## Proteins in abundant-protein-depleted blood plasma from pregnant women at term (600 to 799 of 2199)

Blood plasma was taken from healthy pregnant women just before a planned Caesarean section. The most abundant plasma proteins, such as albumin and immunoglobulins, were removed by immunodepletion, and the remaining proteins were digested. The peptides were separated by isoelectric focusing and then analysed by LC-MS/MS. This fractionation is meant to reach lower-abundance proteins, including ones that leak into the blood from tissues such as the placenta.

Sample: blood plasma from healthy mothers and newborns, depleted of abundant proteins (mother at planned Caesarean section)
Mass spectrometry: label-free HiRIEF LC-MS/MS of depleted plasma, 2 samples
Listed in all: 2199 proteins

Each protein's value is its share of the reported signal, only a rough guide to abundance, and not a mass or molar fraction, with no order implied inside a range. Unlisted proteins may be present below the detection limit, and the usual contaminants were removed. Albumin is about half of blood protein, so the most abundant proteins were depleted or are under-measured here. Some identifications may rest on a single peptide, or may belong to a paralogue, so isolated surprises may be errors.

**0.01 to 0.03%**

| gene | description |
| --- | --- |
| ACTN1 | Alpha-actinin-1 |
| ADAMTSL4 | ADAMTS-like protein 4 |
| AHSP | Alpha-hemoglobin-stabilizing protein |
| ANG | Angiogenin |
| ANTXR2 | Anthrax toxin receptor 2 |
| AOC1 | Diamine oxidase [copper-containing] |
| AOC3 | Amine oxidase [copper-containing] 3 |
| ASAH2 | N-acylsphingosine amidohydrolase (non-lysosomal ceramidase) 2 |
| B2M | beta-2-microglobulin |
| CACNA2D1 | calcium channel, voltage-dependent, alpha 2/delta subunit 1 |
| CALM2 | Calmodulin-2 |
| CD93 | Complement component C1q receptor |
| CDH6 | cadherin 6, type 2, K-cadherin (fetal kidney) |
| CELA3B | chymotrypsin-like elastase family, member 3B |
| CFHR1 | Complement factor H-related protein 1 |
| CHST14 | Carbohydrate sulfotransferase 14 |
| CORO1A | Coronin-1A |
| CPXM2 | Inactive carboxypeptidase-like protein X2 |
| CST6 | Cystatin-M |
| CTSB | Cathepsin B |
| DCXR | dicarbonyl/L-xylulose reductase |
| DDR1 | discoidin domain receptor tyrosine kinase 1 |
| DNER | Delta and Notch-like epidermal growth factor-related receptor |
| DPEP2 | Dipeptidase 2 |
| ENSP00000479626 |  |
| ENSP00000481152 |  |
| ENSP00000481569 |  |
| ENTPD5 | Nucleoside diphosphate phosphatase ENTPD5 |
| EPHB4 | EPH receptor B4 |
| EXT2 | Exostosin-2 |
| FABP4 | Fatty acid-binding protein, adipocyte |
| FARSB | Phenylalanine--tRNA ligase beta subunit |
| FBN2 | Fibrillin-2 |
| FLT1 | Vascular endothelial growth factor receptor 1 |
| FOLR2 | folate receptor 2 (fetal) |
| FUT11 | GDP-fucose protein O-fucosyltransferase 4 |
| GALNT5 | Polypeptide N-acetylgalactosaminyltransferase 5 |
| GAS6 | Growth arrest-specific protein 6 |
| GCLC | glutamate-cysteine ligase, catalytic subunit |
| GOT1 | Aspartate aminotransferase, cytoplasmic |
| GPNMB | Transmembrane glycoprotein NMB |
| GRM8 | glutamate receptor, metabotropic 8 |
| HEXB | Beta-hexosaminidase subunit beta |
| HMBS | hydroxymethylbilane synthase |
| HSPA8 | Heat shock cognate 71 kDa protein |
| HSPB1 | Heat shock protein beta-1 |
| IDS | Iduronate 2-sulfatase |
| IGKV1-39 | Immunoglobulin kappa variable 1-39 |
| IGKV2D-29 | immunoglobulin kappa variable 2D-29 |
| IGLV3-21 | Immunoglobulin lambda variable 3-21 |
| ILK | Scaffold protein ILK |
| INHBE | Inhibin beta E chain |
| JAG2 | Protein jagged-2 |
| LAMP2 | Lysosome-associated membrane glycoprotein 2 |
| LMAN2 | Vesicular integral-membrane protein VIP36 |
| MAN1C1 | Mannosyl-oligosaccharide 1,2-alpha-mannosidase IC |
| MEGF10 | Multiple epidermal growth factor-like domains protein 10 |
| MME | Neprilysin |
| MTPN | Myotrophin |
| NAGPA | N-acetylglucosamine-1-phosphodiester alpha-N-acetylglucosaminidase |
| NOMO2 | BOS complex subunit NOMO2 |
| NQO2 | Ribosyldihydronicotinamide dehydrogenase [quinone] |
| NRP2 | Neuropilin-2 |
| PAM | Peptidyl-glycine alpha-amidating monooxygenase |
| PCK2 | Phosphoenolpyruvate carboxykinase [GTP], mitochondrial |
| PEBP1 | Phosphatidylethanolamine-binding protein 1 |
| PGD | 6-phosphogluconate dehydrogenase, decarboxylating |
| PLTP | Phospholipid transfer protein |
| PLXDC2 | Plexin domain-containing protein 2 |
| PNLIP | Pancreatic triacylglycerol lipase |
| PSMA1 | Proteasome subunit alpha type-1 |
| PTPRK | Receptor-type tyrosine-protein phosphatase kappa |
| PTPRZ1 | Receptor-type tyrosine-protein phosphatase zeta |
| RET | Proto-oncogene tyrosine-protein kinase receptor Ret |
| RNASE2 | Non-secretory ribonuclease |
| RNASE6 | Ribonuclease K6 |
| RPS7 | ribosomal protein S7 |
| SCG3 | Secretogranin-3 |
| SELP | selectin P (granule membrane protein 140kDa, antigen CD62) |
| SERPINB1 | Leukocyte elastase inhibitor |
| SH3BGRL3 | SH3 domain binding glutamate-rich protein like 3 |
| SLAMF7 | SLAM family member 7 |
| SLITRK5 | SLIT and NTRK-like protein 5 |
| SMOC2 | SPARC-related modular calcium-binding protein 2 |
| SPINK7 | serine peptidase inhibitor, Kazal type 7 (putative) |
| ST3GAL6 | Type 2 lactosamine alpha-2,3-sialyltransferase |
| TALDO1 | Transaldolase |
| TEK | Angiopoietin-1 receptor |
| TG | Thyroglobulin |
| THOP1 | Thimet oligopeptidase |
| TM9SF4 | transmembrane 9 superfamily protein member 4 |
| TMEM132A | Transmembrane protein 132A |
| TPI1 | Triosephosphate isomerase |
| TPSAB1 | Tryptase alpha/beta-1 |
| TUBB1 | Tubulin beta-1 chain |
| UBA1 | Ubiquitin-like modifier-activating enzyme 1 |
| UGGT1 | UDP-glucose:glycoprotein glucosyltransferase 1 |
| USP5 | Ubiquitin carboxyl-terminal hydrolase 5 |
| VAT1 | Synaptic vesicle membrane protein VAT-1 homolog |
| VIM | Vimentin |
| WNT10B | Protein Wnt-10b |

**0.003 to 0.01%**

| gene | protein name |
| --- | --- |
| ABHD14B | Putative protein-lysine deacylase ABHD14B |
| ACLY | ATP-citrate synthase |
| ADH5 | Alcohol dehydrogenase class-3 |
| AFP | Alpha-fetoprotein |
| ALPL | Alkaline phosphatase, tissue-nonspecific isozyme |
| ANGPTL6 | angiopoietin-like 6 |
| APEH | Acylamino-acid-releasing enzyme |
| APOL2 | apolipoprotein L, 2 |
| APRT | Adenine phosphoribosyltransferase |
| ARHGDIA | Rho GDP dissociation inhibitor (GDI) alpha |
| BPIFB1 | BPI fold-containing family B member 1 |
| CAPNS1 | calpain, small subunit 1 |
| CCT2 | chaperonin containing TCP1, subunit 2 (beta) |
| CD248 | Endosialin |
| CDH16 | Cadherin-16 |
| CFL1 | cofilin 1 (non-muscle) |
| CHGB | Secretogranin-1 |
| CHST3 | Carbohydrate sulfotransferase 3 |
| COL15A1 | collagen, type XV, alpha 1 |
| COL1A2 | collagen, type I, alpha 2 |
| COL4A2 | Collagen alpha-2(IV) chain |
| COLEC11 | Collectin-11 |
| CPM | Carboxypeptidase M |
| CPQ | Carboxypeptidase Q |
| CRKL | Crk-like protein |
| CRYZ | Quinone oxidoreductase |
| DAK | dihydroxyacetone kinase 2 homolog (S. cerevisiae) |
| DPP3 | Dipeptidyl peptidase 3 |
| ENSP00000478870 |  |
| ENSP00000482865 | cadherin-related family member 5 isoform 1 precursor |
| EPHA1 | Ephrin type-A receptor 1 |
| EXT1 | Exostosin-1 |
| FBLN5 | Fibulin-5 |
| FGL2 | Fibroleukin |
| FN1 | Fibronectin |
| GASK1A | Golgi-associated kinase 1A |
| GLUD1 | Glutamate dehydrogenase 1, mitochondrial |
| GNPTG | N-acetylglucosamine-1-phosphotransferase subunit gamma |
| GSR | Glutathione reductase, mitochondrial |
| HEG1 | Protein HEG homolog 1 |
| HGFAC | Hepatocyte growth factor activator serine protease |
| HLA-A | HLA class I histocompatibility antigen, A alpha chain |
| HLA-B | HLA class I histocompatibility antigen, B alpha chain |
| HMCN1 | hemicentin 1 |
| ICAM1 | Intercellular adhesion molecule 1 |
| ICOSLG | ICOS ligand |
| IGKV3D-20 | Immunoglobulin kappa variable 3D-20 |
| IGLV2-11 | Immunoglobulin lambda variable 2-11 |
| ITGA4 | Integrin alpha-4 |
| LEPR | Leptin receptor |
| LIPG | Endothelial lipase |
| LMAN1 | Protein ERGIC-53 |
| MAN2A2 | Alpha-mannosidase 2x |
| MAN2B1 | Lysosomal alpha-mannosidase |
| NAP1L1 | nucleosome assembly protein 1-like 1 |
| NAXE | NAD(P)H-hydrate epimerase |
| NEGR1 | neuronal growth regulator 1 |
| NEXN | nexilin (F actin binding protein) |
| NME3 | Nucleoside diphosphate kinase 3 |
| OVGP1 | Oviduct-specific glycoprotein |
| PCDH18 | Protocadherin-18 |
| PCSK6 | Proprotein convertase subtilisin/kexin type 6 |
| PLOD1 | Procollagen-lysine,2-oxoglutarate 5-dioxygenase 1 |
| PNP | Purine nucleoside phosphorylase |
| POTEJ | POTE ankyrin domain family member J |
| PPP2CB | Serine/threonine-protein phosphatase 2A catalytic subunit beta isoform |
| PRDX4 | Peroxiredoxin-4 |
| PSG8 | Pregnancy-specific beta-1-glycoprotein 8 |
| PSMB1 | Proteasome subunit beta type-1 |
| PSMD2 | 26S proteasome non-ATPase regulatory subunit 2 |
| PTGFRN | Prostaglandin F2 receptor negative regulator |
| PTPRB | Receptor-type tyrosine-protein phosphatase beta |
| PTPRC | Receptor-type tyrosine-protein phosphatase C |
| RNH1 | Ribonuclease inhibitor |
| RPIA | Ribose-5-phosphate isomerase |
| SAA2-SAA4 | SAA2-SAA4 readthrough |
| SDK2 | Protein sidekick-2 |
| SELENBP1 | Methanethiol oxidase |
| SERPINA11 | Serpin A11 |
| SERPINE1 | Plasminogen activator inhibitor 1 |
| SIRPB1 | Signal-regulatory protein beta-1 |
| SMPDL3A | Cyclic GMP-AMP phosphodiesterase SMPDL3A |
| SPARC | SPARC |
| SPON2 | Spondin-2 |
| ST14 | Suppressor of tumorigenicity 14 protein |
| SULT1A3 | sulfotransferase family, cytosolic, 1A, phenol-preferring, member 3 |
| THY1 | Thy-1 cell surface antigen |
| TIMP1 | TIMP metallopeptidase inhibitor 1 |
| TIMP2 | Metalloproteinase inhibitor 2 |
| TMEM132C | Transmembrane protein 132C |
| TRPM6 | Transient receptor potential cation channel subfamily M member 6 |
| TTN | Titin |
| TUBB | Tubulin beta chain |
| TXN | Thioredoxin |
| UBE2O | (E3-independent) E2 ubiquitin-conjugating enzyme |
| UGT8 | 2-hydroxyacylsphingosine 1-beta-galactosyltransferase |
| UNC13D | Protein unc-13 homolog D |
| USP15 | ubiquitin specific peptidase 15 |
| ZG16 | Zymogen granule membrane protein 16 |